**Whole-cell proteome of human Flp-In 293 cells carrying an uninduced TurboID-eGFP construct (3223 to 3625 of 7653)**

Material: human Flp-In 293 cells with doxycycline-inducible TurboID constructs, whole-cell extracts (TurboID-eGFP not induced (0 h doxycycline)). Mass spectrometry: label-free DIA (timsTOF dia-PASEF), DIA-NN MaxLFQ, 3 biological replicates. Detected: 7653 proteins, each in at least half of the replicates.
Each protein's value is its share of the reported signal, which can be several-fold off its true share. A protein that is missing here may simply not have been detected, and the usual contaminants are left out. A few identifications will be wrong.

PPOX: 48 ppm; ZNF318: 48 ppm; COG5: 48 ppm; MRPL14: 48 ppm; KCTD3: 48 ppm; SPRYD7: 48 ppm; KIN: 48 ppm; ARMC1: 48 ppm; SRCAP: 48 ppm.
ECE1: 48 ppm; NPC1: 48 ppm; EMC7: 48 ppm; YES1: 48 ppm; PGM2L1: 48 ppm; GOLM1: 48 ppm; PDLIM7: 48 ppm; PAPSS2: 47 ppm; RWDD1: 47 ppm.
LAMTOR4: 47 ppm; RMND5A: 47 ppm; VRK3: 47 ppm; GPT2: 47 ppm; NT5C3B: 47 ppm; PPP4R1: 47 ppm; ZWILCH: 47 ppm; MTMR1: 47 ppm; PPIC: 47 ppm.
TBK1: 47 ppm; LDLR: 47 ppm; DBR1: 47 ppm; SORBS3: 47 ppm; TDG: 47 ppm; WASF1: 47 ppm; TNFRSF10D: 47 ppm; RAB3GAP1: 47 ppm; VPS39: 47 ppm.
PDIA5: 47 ppm; POLR3K: 47 ppm; QDPR: 47 ppm; MFN2: 47 ppm; COMMD2: 47 ppm; SMARCD1: 47 ppm; RBM19: 47 ppm; TBRG4: 47 ppm; CNOT4: 47 ppm.
NR3C1: 47 ppm; HS2ST1: 47 ppm; RER1: 47 ppm; CAPN7: 47 ppm; OVCA2: 47 ppm; MRPL3: 47 ppm; BCKDHB: 47 ppm; PIR: 47 ppm; SLC38A2: 47 ppm.
URI1: 47 ppm; ATP1B1: 47 ppm; SBF1: 47 ppm; NCAPG2: 47 ppm; TMED1: 47 ppm; GRPEL2: 47 ppm; MRPS17: 47 ppm; STAU2: 47 ppm; C11orf54: 47 ppm.
PCYT1A: 46 ppm; STRIP1: 46 ppm; HOMER1: 46 ppm; POLR3G: 46 ppm; RBM42: 46 ppm; LLGL1: 46 ppm; SUFU: 46 ppm; HARS2: 46 ppm; ABCF3: 46 ppm.
PTCD3: 46 ppm; BRD1: 46 ppm; ARF6: 46 ppm; HOOK1: 46 ppm; ACADVL: 46 ppm; IFT81: 46 ppm; UBAC1: 46 ppm; MNX1: 46 ppm; SLC4A2: 46 ppm.
SLC25A11: 46 ppm; CD46: 46 ppm; PIP4K2A: 46 ppm; DLGAP5: 46 ppm; SRFBP1: 46 ppm; FHOD1: 46 ppm; ACSL4: 46 ppm; SCAF8: 46 ppm; SEC14L1: 46 ppm.
GGA2: 46 ppm; NAGK: 46 ppm; UBE4B: 46 ppm; FN3KRP: 46 ppm; SHKBP1: 46 ppm; EARS2: 46 ppm; KIF14: 46 ppm; CCNC: 46 ppm; ATL2: 46 ppm.
GPATCH1: 46 ppm; PURB: 46 ppm; MMUT: 46 ppm; APBB2: 46 ppm; NEDD1: 46 ppm; BRD8: 46 ppm; SACM1L: 46 ppm; RPP40: 46 ppm; NMD3: 46 ppm.
PODXL: 46 ppm; COX19: 46 ppm; SPOUT1: 46 ppm; GOLGA5: 46 ppm; YY1: 46 ppm; TATDN1: 46 ppm; PAXBP1: 46 ppm; NEFL: 46 ppm; GTF2A2: 46 ppm.
ACOT1: 46 ppm; BIRC5: 46 ppm; KHDRBS3: 46 ppm; ADO: 46 ppm; MAP3K20: 46 ppm; MTA3: 46 ppm; ALDH4A1: 45 ppm; MTX1: 45 ppm; KPNA4: 45 ppm.
MRPL27: 45 ppm; ALG13: 45 ppm; CCNH: 45 ppm; MAP7D1: 45 ppm; NME4: 45 ppm; LAPTM4A: 45 ppm; ACBD5: 45 ppm; FSD1: 45 ppm; INTS4: 45 ppm.
MAGED2: 45 ppm; FIS1: 45 ppm; MT-CO2: 45 ppm; SLC30A7: 45 ppm; NAA16: 45 ppm; PALD1: 45 ppm; MED10: 45 ppm; GPN1: 45 ppm; ZNF593: 45 ppm.
RPS6KA5: 45 ppm; FOXRED2: 45 ppm; LSM14B: 45 ppm; HAX1: 45 ppm; INTS10: 45 ppm; UBE3C: 45 ppm; KCMF1: 45 ppm; SUCLG2: 45 ppm; HAUS6: 45 ppm.
PNPO: 45 ppm; NDUFS4: 45 ppm; EDRF1: 45 ppm; ACTR6: 45 ppm; NACC1: 45 ppm; PROSER2: 45 ppm; ESPL1: 45 ppm; WARS2: 45 ppm; FNTB: 45 ppm.
KIF15: 45 ppm; APIP: 45 ppm; FAM120A: 45 ppm; ZMYND8: 45 ppm; UBIAD1: 45 ppm; HOOK3: 44 ppm; ABHD14B: 44 ppm; EP400: 44 ppm; ANAPC16: 44 ppm.
MPRIP: 44 ppm; SIVA1: 44 ppm; NFS1: 44 ppm; QTRT2: 44 ppm; RNASEH2B: 44 ppm; MED22: 44 ppm; FSTL1: 44 ppm; LRRCC1: 44 ppm; ACTMAP: 44 ppm.
RDH11: 44 ppm; LUZP1: 44 ppm; DNM1: 44 ppm; UPF2: 44 ppm; IFT25: 44 ppm; NEK7: 44 ppm; LRRFIP2: 44 ppm; MRPL38: 44 ppm; KAT6A: 44 ppm.
ACP2: 44 ppm; PHF10: 44 ppm; PIGS: 44 ppm; WIPI2: 44 ppm; RCHY1: 44 ppm; PNKP: 44 ppm; MAD1L1: 44 ppm; NAA35: 44 ppm; NRP1: 44 ppm.
CNOT11: 44 ppm; DESI1: 44 ppm; BRD3: 44 ppm; DCAF13: 44 ppm; ERI1: 44 ppm; FYCO1: 44 ppm; PHKA1: 44 ppm; SPAG7: 44 ppm; TSC2: 44 ppm.
BRAT1: 44 ppm; ENDOG: 44 ppm; PRR3: 44 ppm; GNE: 44 ppm; ZBTB8OS: 44 ppm; TAF9B: 44 ppm; ELMO2: 44 ppm; PARD3: 44 ppm; ADAT1: 44 ppm.
STXBP4: 43 ppm; UQCC1: 43 ppm; MITD1: 43 ppm; LDAH: 43 ppm; HMGN1: 43 ppm; CHUK: 43 ppm; TOMM70: 43 ppm; RABGEF1: 43 ppm; SPDL1: 43 ppm.
ZNHIT2: 43 ppm; ADGRL2: 43 ppm; TNRC6B: 43 ppm; WDR73: 43 ppm; LXN: 43 ppm; ANXA3: 43 ppm; NSMCE1: 43 ppm; TBC1D13: 43 ppm; KIAA0930: 43 ppm.
PTPN13: 43 ppm; GGPS1: 43 ppm; SHOC2: 43 ppm; BDH2: 43 ppm; PHF23: 43 ppm; ERCC2: 43 ppm; SPG21: 43 ppm; AURKA: 43 ppm; MKLN1: 43 ppm.
POLR1F: 43 ppm; NRAS: 43 ppm; ATAD2: 43 ppm; SACS: 43 ppm; DLG1: 43 ppm; TBC1D23: 43 ppm; DTD1: 43 ppm; CLPTM1: 43 ppm; ZCCHC3: 43 ppm.
COX6C: 43 ppm; TWF2: 43 ppm; SMAP2: 43 ppm; LRSAM1: 43 ppm; C1orf198: 43 ppm; NOTCH2: 43 ppm; MICU1: 43 ppm; AFF4: 43 ppm; NME3: 43 ppm.
ERVK3-1: 43 ppm; ATG9A: 42 ppm; COG2: 42 ppm; TACC3: 42 ppm; CDKN2C: 42 ppm; INPP1: 42 ppm; CHD1: 42 ppm; POP4: 42 ppm; TSSC4: 42 ppm.
RRN3: 42 ppm; TIMM10B: 42 ppm; BAZ2A: 42 ppm; PSMG4: 42 ppm; TOR3A: 42 ppm; PPP1R14C: 42 ppm; MPDU1: 42 ppm; NEMF: 42 ppm; CIAO2B: 42 ppm.
SNX18: 42 ppm; CMSS1: 42 ppm; DNAAF10: 42 ppm; ANXA1: 42 ppm; TAF1: 42 ppm; SHPK: 42 ppm; DTNBP1: 42 ppm; SZRD1: 42 ppm; TNFAIP8: 42 ppm.
HTT: 42 ppm; GSN: 42 ppm; GPALPP1: 42 ppm; RBM5: 42 ppm; DYNC2H1: 42 ppm; WASHC3: 42 ppm; TRAPPC1: 42 ppm; PTBP3: 42 ppm; NDUFB11: 42 ppm.
GLTP: 42 ppm; TMCO1: 42 ppm; POLE4: 42 ppm; NDUFB3: 42 ppm; HAUS4: 42 ppm; AFG2A: 42 ppm; CLK3: 42 ppm; SMYD5: 42 ppm; HAUS5: 42 ppm.
AP1S3: 42 ppm; ZFYVE1: 42 ppm; SPR: 42 ppm; MPDZ: 42 ppm; COLGALT2: 42 ppm; CERT1: 42 ppm; MEN1: 42 ppm; TIA1: 42 ppm; CCDC12: 42 ppm.
FAM107B: 42 ppm; GXYLT1: 42 ppm; MRPS18A: 42 ppm; ATP6AP1: 42 ppm; JUN: 42 ppm; WDR83: 42 ppm; SRPRB: 42 ppm; MRPL55: 42 ppm; PTER: 41 ppm.
MKS1: 41 ppm; MICOS13: 41 ppm; BABAM1: 41 ppm; BLOC1S1: 41 ppm; ISCA1: 41 ppm; EHBP1: 41 ppm; PTPN23: 41 ppm; CTTNBP2NL: 41 ppm; GIT1: 41 ppm.
PEX1: 41 ppm; UQCRFS1: 41 ppm; CYP51A1: 41 ppm; LSR: 41 ppm; TRPS1: 41 ppm; DAXX: 41 ppm; IVNS1ABP: 41 ppm; TMEM192: 41 ppm; HIP1R: 41 ppm.
SCARB2: 41 ppm; TRIO: 41 ppm; GINS1: 41 ppm; RHOT2: 41 ppm; RAD51C: 41 ppm; RDH13: 41 ppm; RECQL5: 41 ppm; PALM2AKAP2: 41 ppm; GK: 41 ppm.
P3H4: 41 ppm; DHCR24: 41 ppm; WASL: 41 ppm; SELENON: 41 ppm; IBTK: 41 ppm; ASDURF: 41 ppm; USP19: 41 ppm; RBM33: 41 ppm; MYCBP2: 41 ppm.
RMI2: 41 ppm; RPAP1: 41 ppm; MRPS33: 41 ppm; CYB5A: 41 ppm; ARMH3: 41 ppm; ATF7IP: 41 ppm; MAP3K2: 41 ppm; ZNF512: 41 ppm; GALNT12: 41 ppm.
CDCA8: 41 ppm; NADK2: 41 ppm; GABPA: 41 ppm; TTYH3: 41 ppm; LAPTM4B: 41 ppm; KIFC1: 41 ppm; ATP2B1: 41 ppm; EIPR1: 41 ppm; ESCO2: 40 ppm.
PIGK: 40 ppm; IDH3G: 40 ppm; TRAPPC11: 40 ppm; SMG8: 40 ppm; SEC14L2: 40 ppm; MED30: 40 ppm; CIT: 40 ppm; BAIAP2: 40 ppm; OS9: 40 ppm.
TMEM43: 40 ppm; FTH1: 40 ppm; ZZEF1: 40 ppm; ATAD3B: 40 ppm; CD99: 40 ppm; TRIM24: 40 ppm; ING4: 40 ppm; KBTBD6: 40 ppm; DDX31: 40 ppm.
CDKN2AIP: 40 ppm; GIT2: 40 ppm; PXN: 40 ppm; DNAJC12: 40 ppm; DUSP12: 40 ppm; C11orf68: 40 ppm; MIS18A: 40 ppm.